Lung metabolites in male C57BL/6 mice 24 hours after bilateral renal ischemia versus sham surgery

Acute kidney injury was induced in adult male mice by clamping both renal pedicles for 22 minutes. Sham mice had the same laparotomy and anesthesia without clamping. Lungs were snap frozen without perfusion 24 hours later and extracted for untargeted LC-MS metabolomics. Kidney injury in mice is known to cause lung inflammation and neutrophil influx, a form of indirect acute lung injury.

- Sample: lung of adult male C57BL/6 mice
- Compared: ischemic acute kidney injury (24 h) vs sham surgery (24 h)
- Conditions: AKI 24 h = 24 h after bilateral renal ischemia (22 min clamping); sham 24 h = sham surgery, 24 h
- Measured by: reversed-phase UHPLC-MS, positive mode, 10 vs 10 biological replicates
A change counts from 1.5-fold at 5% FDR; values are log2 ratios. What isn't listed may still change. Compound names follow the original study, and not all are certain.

Of 79 compounds compared, 9 were higher and 4 lower in “AKI 24 h” than in “sham 24 h”.

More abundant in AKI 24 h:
compound	log2_ratio	consistent_replicates
N-Amidinoaspartic acid	+2.6	10/10
Creatinine	+2.3	10/10
Putrescine	+1.6	10/10
Homocarnosine	+1.4	10/10
N6-Methyllysine	+1.2	10/10
Phosphocreatine	+1.1	10/10
4-Pyridoxic acid	+0.8	9/10
Asparagine	+0.6	9/10
Citrulline	+0.6	9/10

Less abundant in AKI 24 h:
compound	log2_ratio	consistent_replicates
Hypotaurine	-1.2	10/10
O-Phosphoserine	-0.9	10/10
Epinephrine	-0.8	10/10
Guanosine	-0.7	10/10

The largest rises are in creatinine and N-amidinoaspartic acid (guanidinosuccinate), solutes that the kidney normally clears and that build up in uremia. Because the lungs were not perfused, part of this signal likely comes from retained blood rather than lung cells. Hypotaurine, an antioxidant and taurine precursor, is lower after injury.